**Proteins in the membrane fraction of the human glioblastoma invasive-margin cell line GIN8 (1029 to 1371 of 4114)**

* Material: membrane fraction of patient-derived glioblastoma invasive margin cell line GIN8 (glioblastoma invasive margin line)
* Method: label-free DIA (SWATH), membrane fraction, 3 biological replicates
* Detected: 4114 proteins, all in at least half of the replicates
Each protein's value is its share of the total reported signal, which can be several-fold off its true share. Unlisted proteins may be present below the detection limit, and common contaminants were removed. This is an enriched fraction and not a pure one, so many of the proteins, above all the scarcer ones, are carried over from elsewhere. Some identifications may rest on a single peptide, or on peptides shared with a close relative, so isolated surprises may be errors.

gene	share (%)	annotated in
STX5	0.017	endoplasmic reticulum and Golgi
VPS26A	0.017	cytoplasm and endosome membrane
LAMTOR3	0.017	late endosome membrane
PLS3	0.017	cytoplasm
GTPBP3	0.017	mitochondrion and cytoplasm
PDLIM4	0.017	cytoplasm and cytoskeleton
MRPL43	0.017	mitochondrion
DNAJC3	0.017	endoplasmic reticulum
TOMM20	0.017	mitochondrion
HP1BP3	0.017	nucleus and chromosome
STX4	0.017	cell membrane and cell projection
VMA21	0.017	endoplasmic reticulum and cytoplasmic vesicle
NEDD8	0.017	nucleus
AIMP1	0.017	nucleus and cytoplasm
EPDR1	0.016	lysosome and secreted
FAM98B	0.016	nucleus and cytoplasm
LRPAP1	0.016	rough endoplasmic reticulum lumen and endoplasmic reticulum
SAMM50	0.016	mitochondrion and cytoplasm
G3BP2	0.016	cytoplasm and stress granule
RBM3	0.016	nucleus and cytoplasm
RBMX	0.016	nucleus
GET3	0.016	cytoplasm and endoplasmic reticulum
ATL3	0.016	endoplasmic reticulum
STXBP1	0.016	cytoplasm and cytosol
MFGE8	0.016	membrane and secreted
MRPL15	0.016	mitochondrion
SIPA1	0.016	nucleus and cytoplasm
LTA4H	0.016	cytoplasm
ESYT2	0.016	cell membrane and endoplasmic reticulum
GPAA1	0.016	endoplasmic reticulum
PSMB1	0.016	cytoplasm and nucleus
BPNT2	0.016	Golgi
VPS29	0.016	cytoplasm and membrane
TRAM1	0.016	endoplasmic reticulum
LIMA1	0.016	cytoplasm and cell junction
SNRPB	0.016	cytoplasm and cytosol
LAP3	0.016	cytoplasm
PIGT	0.016	endoplasmic reticulum
PLBD2	0.016	lysosome
MOXD1	0.016	endoplasmic reticulum
PPP1CB	0.016	cytoplasm and nucleus
GSR	0.016	mitochondrion and cytoplasm
EIF4B	0.016	
PIGK	0.016	endoplasmic reticulum
EPHB2	0.016	cell membrane and cell projection
DUT	0.016	nucleus and mitochondrion
UBE2N	0.016	nucleus and cytoplasm
EIF3I	0.016	cytoplasm
EIF3G	0.016	cytoplasm and nucleus
DRG1	0.016	nucleus and cytoplasm
ZYX	0.016	cytoplasm and cytoskeleton
KRT7	0.016	cytoplasm
HSDL2	0.016	peroxisome and mitochondrion
NDUFV2	0.016	mitochondrion
SCFD1	0.016	cytoplasm and endoplasmic reticulum
ABCC1	0.016	cell membrane and basolateral cell membrane
SRSF7	0.016	nucleus and cytoplasm
PSMB2	0.016	cytoplasm and nucleus
TAP2	0.016	endoplasmic reticulum
SNX5	0.016	endosome and early endosome
EIF3D	0.016	cytoplasm
NSUN4	0.016	mitochondrion
PKN2	0.016	cytoplasm and nucleus
GFM1	0.016	mitochondrion
ECPAS	0.016	endoplasmic reticulum and endosome
MT2A	0.016	
ADPGK	0.016	secreted
ELOC	0.016	nucleus
CCDC47	0.016	endoplasmic reticulum and rough endoplasmic reticulum membrane
TFG	0.016	endoplasmic reticulum
PSMD11	0.016	nucleus and cytoplasm
SPECC1	0.016	nucleus and membrane
TIMM50	0.016	mitochondrion and nucleus
ITPR3	0.016	endoplasmic reticulum and cytoplasmic vesicle
TNPO1	0.016	cytoplasm and nucleus
CKAP5	0.016	cytoplasm and cytoskeleton
AFG3L2	0.016	mitochondrion
CPT1A	0.016	mitochondrion
MAP1A	0.016	cytoplasm and cytoskeleton
TOLLIP	0.015	cytoplasm and endosome
NDUFS3	0.015	mitochondrion
PSME1	0.015	
AGK	0.015	mitochondrion
TJP1	0.015	cell membrane and cell junction
NCKAP1	0.015	cell membrane and cell projection
IDH1	0.015	cytoplasm and cytosol
PPP3CA	0.015	cytoplasm and cell membrane
CMTM3	0.015	membrane
MLEC	0.015	endoplasmic reticulum
AIG1	0.015	cell membrane
CHMP6	0.015	endomembrane system and endosome membrane
SNAP25	0.015	cytoplasm and perinuclear region
IARS2	0.015	mitochondrion
ITGB5	0.015	cell membrane
PELO	0.015	cytoplasm
PDAP1	0.015	
ENAH	0.015	cytoplasm and cytoskeleton
SUCLG2	0.015	mitochondrion
ETHE1	0.015	cytoplasm and nucleus
PPIC	0.015	cytoplasm
HSPA13	0.015	microsome and endoplasmic reticulum
STMN1	0.015	cytoplasm and cytoskeleton
RRM1	0.015	cytoplasm
CSRP1	0.015	nucleus
RDH11	0.015	endoplasmic reticulum
PSMD1	0.015	
ALDH18A1	0.015	mitochondrion
UBL5	0.015	cytoplasm and nucleus
PSME2	0.015	
PRPS1	0.015	
RP2	0.015	cell membrane and cell projection
CAV2	0.015	nucleus and cytoplasm
LACTB	0.015	mitochondrion
CPNE1	0.015	nucleus and cytoplasm
PURA	0.015	nucleus
GRSF1	0.015	mitochondrion and cytoplasm
CYFIP1	0.015	cytoplasm and perinuclear region
DYNC1LI1	0.015	cytoplasm and chromosome
FUNDC2	0.015	mitochondrion and nucleus
EMC7	0.015	endoplasmic reticulum
PMPCA	0.015	mitochondrion
EIF3A	0.015	cytoplasm
SYNGR2	0.015	cytoplasmic vesicle membrane and cytoplasmic vesicle
MRPL17	0.015	mitochondrion
SPTBN1	0.015	cytoplasm and cytoskeleton
CDIPT	0.015	endoplasmic reticulum and cell membrane
NECTIN2	0.015	cell membrane
TWF2	0.015	cytoplasm and cytoskeleton
UQCRQ	0.015	mitochondrion
PGM1	0.015	cytoplasm
TOR1AIP2	0.015	endoplasmic reticulum and nucleus
DBT	0.015	mitochondrion
ISG15	0.015	cytoplasm and secreted
HNRNPDL	0.015	nucleus and cytoplasm
NAP1L4	0.015	nucleus and cytoplasm
TUBGCP3	0.015	cytoplasm and cytoskeleton
PFN2	0.015	cytoplasm and cytoskeleton
NT5DC2	0.015	cytoplasm
TXNRD1	0.015	cytoplasm and nucleus
EIF1AX	0.015	cytoplasm
EXTL2	0.015	endoplasmic reticulum and secreted
OAT	0.015	mitochondrion
C3	0.015	secreted and cell surface
CHCHD2	0.015	nucleus and mitochondrion
ACAT2	0.015	cytoplasm and cytosol
SNX4	0.015	early endosome membrane
ME2	0.015	mitochondrion
DAD1	0.015	endoplasmic reticulum
SH3PXD2B	0.014	cytoplasm and cell projection
EPS15L1	0.014	cell membrane and nucleus
STARD3NL	0.014	late endosome membrane
CRKL	0.014	
ATIC	0.014	cytoplasm and cytosol
PGAM5	0.014	mitochondrion
LAMTOR2	0.014	late endosome membrane and lysosome
CHP1	0.014	nucleus and cytoplasm
HSPH1	0.014	cytoplasm
CHMP4B	0.014	cytoplasm and cytosol
NUCB2	0.014	Golgi and membrane
SLC25A10	0.014	mitochondrion
PSMD2	0.014	
LYN	0.014	cell membrane and nucleus
SLC7A11	0.014	cell membrane and cell projection
TTC4	0.014	nucleus and nucleoplasm
ATG9A	0.014	preautophagosomal structure membrane and cytoplasmic vesicle
LNPEP	0.014	cell membrane and secreted
PICALM	0.014	cell membrane and membrane
SACM1L	0.014	endoplasmic reticulum and Golgi
MRPL22	0.014	mitochondrion
QRSL1	0.014	mitochondrion
AGO2	0.014	cytoplasm and p-body
GIPC1	0.014	cytoplasm and membrane
CISD1	0.014	mitochondrion
DNAJC5	0.014	cytoplasm and cytosol
ROMO1	0.014	mitochondrion
ACAA1	0.014	peroxisome
NDUFA9	0.014	mitochondrion
MAP2K1	0.014	cytoplasm and cytoskeleton
ALDH9A1	0.014	cytoplasm and cytosol
EIF3E	0.014	cytoplasm and nucleus
RAB29	0.014	cell membrane and cytoplasm
COX6B1	0.014	mitochondrion
CYP51A1	0.014	endoplasmic reticulum and microsome membrane
IVD	0.014	mitochondrion
GOLGB1	0.014	Golgi
NDUFB10	0.014	mitochondrion
CD46	0.014	cytoplasmic vesicle and secretory vesicle
USP14	0.014	cytoplasm and cell membrane
ALG2	0.014	endoplasmic reticulum
AGPS	0.014	peroxisome
GPX7	0.014	secreted
CAST	0.014	
DNAJC8	0.014	nucleus
CLCN3	0.014	early endosome membrane and late endosome membrane
FAM162A	0.014	mitochondrion
HNRNPA0	0.014	nucleus
FDFT1	0.014	endoplasmic reticulum
RUVBL1	0.014	nucleus and nucleoplasm
CDC42BPB	0.014	cytoplasm and cell membrane
UFL1	0.014	endoplasmic reticulum and cytoplasm
RNH1	0.014	cytoplasm and nucleus
RRAS2	0.014	cell membrane and Golgi
TXNL1	0.014	cytoplasm and nucleus
ZFPL1	0.014	Golgi
FNDC3B	0.014	membrane
HOMER3	0.014	cytoplasm and postsynaptic density
NAXE	0.014	mitochondrion and secreted
PSMA6	0.014	cytoplasm and nucleus
IMPDH2	0.014	cytoplasm and nucleus
MRPS34	0.014	mitochondrion
RAI14	0.014	cytoplasm and cytoskeleton
CYB5B	0.014	mitochondrion
NPLOC4	0.014	cytoplasm and cytosol
RAB5A	0.014	cell membrane and early endosome membrane
TAP1	0.014	endoplasmic reticulum
DENR	0.014	cytoplasm
CAB39	0.013	cytoplasm
PDCD10	0.013	cytoplasm and Golgi
ERO1A	0.013	endoplasmic reticulum and Golgi
ASCC3	0.013	nucleus and cytoplasm
SRSF1	0.013	cytoplasm and nucleus
PALLD	0.013	cytoplasm and cytoskeleton
FASN	0.013	cytoplasm and melanosome
AMPD2	0.013	
UGP2	0.013	cytoplasm
EIF1B/EIF1	0.013	
PTPRF	0.013	membrane
RANGAP1	0.013	cytoplasm and nucleus
CMPK1	0.013	nucleus and cytoplasm
STX7	0.013	early endosome membrane
AP1M1	0.013	Golgi and cytoplasmic vesicle
F3	0.013	membrane and secreted
TALDO1	0.013	nucleus and cytoplasm
SLC27A4	0.013	endoplasmic reticulum
OAS3	0.013	cytoplasm and nucleus
GSTO1	0.013	cytoplasm and cytosol
EIF4A2	0.013	
EIF3K	0.013	nucleus and cytoplasm
TOR1A	0.013	endoplasmic reticulum and nucleus
AP3B1	0.013	cytoplasmic vesicle and clathrin-coated vesicle membrane
ARL8A	0.013	late endosome membrane and lysosome
HRAS	0.013	cell membrane and Golgi
MRPS12	0.013	mitochondrion
SFXN3	0.013	mitochondrion
PDLIM5	0.013	postsynaptic density and presynapse
HSD17B11	0.013	endoplasmic reticulum and lipid droplet
DAGLB	0.013	cell membrane
COL18A1	0.013	secreted and extracellular space
PIN4	0.013	nucleus and nucleolus
SLC7A5	0.013	apical cell membrane and cell membrane
NDUFS1	0.013	mitochondrion
WASL	0.013	cytoplasm and cytoskeleton
MMUT	0.013	mitochondrion and cytoplasm
DDR2	0.013	cell membrane
PLGRKT	0.013	cell membrane
HTATIP2	0.013	cytoplasm
SMS	0.013	
MAT2A	0.013	
ARMC1	0.013	cytoplasm and mitochondrion
LRRC1	0.013	cytoplasm and membrane
ERGIC3	0.013	endoplasmic reticulum and Golgi
PRCP	0.013	lysosome
DHCR24	0.013	endoplasmic reticulum and Golgi
PPIF	0.013	mitochondrion
MYO6	0.013	Golgi and nucleus
NCS1	0.013	Golgi and postsynaptic density
MAPK1	0.013	cytoplasm and cytoskeleton
CNTNAP1	0.013	membrane and cell junction
TXNDC17	0.013	cytoplasm
GLG1	0.013	Golgi and cytoplasm
HIBCH	0.013	mitochondrion
SAR1A	0.013	endoplasmic reticulum and Golgi
MRPL11	0.013	mitochondrion
SDHB	0.013	mitochondrion
NEU1	0.013	lysosome and cell membrane
NDC1	0.013	nucleus and nuclear pore complex
KDELR3	0.013	endoplasmic reticulum and Golgi
ATP6V0A1	0.013	cytoplasmic vesicle and clathrin-coated vesicle membrane
SPTLC1	0.013	endoplasmic reticulum
STMN2	0.013	cytoplasm and perinuclear region
ENG	0.013	cell membrane
GLB1	0.013	lysosome and cytoplasm
TIMP3	0.013	secreted and extracellular space
WASF2	0.013	cytoplasm and cytoskeleton
EIF3F	0.013	cytoplasm
NAV1	0.013	cytoplasm and cytoskeleton
PSMC3	0.013	cytoplasm and nucleus
NRDC	0.013	mitochondrion and cell projection
COPG1	0.013	cytoplasm and Golgi
TMEM106B	0.013	late endosome membrane and lysosome
GRB2	0.012	nucleus and cytoplasm
SEC14L2	0.012	cytoplasm and nucleus
SLC44A1	0.012	cell membrane and mitochondrion
ABCD1	0.012	peroxisome and mitochondrion
GPC4	0.012	cell membrane and secreted
ATP2C1	0.012	Golgi
SRI	0.012	cytoplasm and sarcoplasmic reticulum membrane
NDUFS7	0.012	mitochondrion
GLOD4	0.012	mitochondrion
PXDN	0.012	secreted and extracellular space
NDUFV1	0.012	mitochondrion
ZC3H15	0.012	cytoplasm and nucleus
SH3KBP1	0.012	cytoplasm and cytoskeleton
DIAPH1	0.012	cell membrane and cell projection
FIS1	0.012	mitochondrion and peroxisome
RBP1	0.012	cytoplasm and lipid droplet
STOML2	0.012	cell membrane and mitochondrion
FBL	0.012	nucleus and nucleolus
TFAM	0.012	mitochondrion
NNMT	0.012	cytoplasm
MARK2	0.012	cell membrane and cytoplasm
GPR89A/GPR89B	0.012	Golgi
PITPNB	0.012	Golgi and endoplasmic reticulum
DEK	0.012	nucleus
U2AF2	0.012	nucleus
STAT1	0.012	cytoplasm and nucleus
MRPS16	0.012	mitochondrion
GOLT1B	0.012	Golgi
ATP6V1B2	0.012	apical cell membrane and melanosome
MRPL53	0.012	mitochondrion
PRMT1	0.012	nucleus and nucleoplasm
PSMA5	0.012	cytoplasm and nucleus
LOXL2	0.012	secreted and extracellular space
SLC38A2	0.012	cell membrane
UTRN	0.012	postsynaptic cell membrane and cytoplasm
RAB12	0.012	recycling endosome membrane and lysosome
FUBP1	0.012	nucleus
BUB3	0.012	nucleus and chromosome
SERINC5	0.012	cell membrane and cytoplasm
FAM98A	0.012	
CD109	0.012	cell membrane
KARS1	0.012	cytoplasm and cytosol
PEX14	0.012	peroxisome
GADD45GIP1	0.012	mitochondrion and nucleus
POLD1	0.012	nucleus
TNC	0.012	secreted and extracellular space
SEC62	0.012	endoplasmic reticulum
PPT1	0.012	lysosome and secreted
TIAL1	0.012	nucleus and cytoplasm
NDUFS4	0.012	mitochondrion
TRMT10C	0.012	mitochondrion
UBA6	0.012	
JAGN1	0.012	endoplasmic reticulum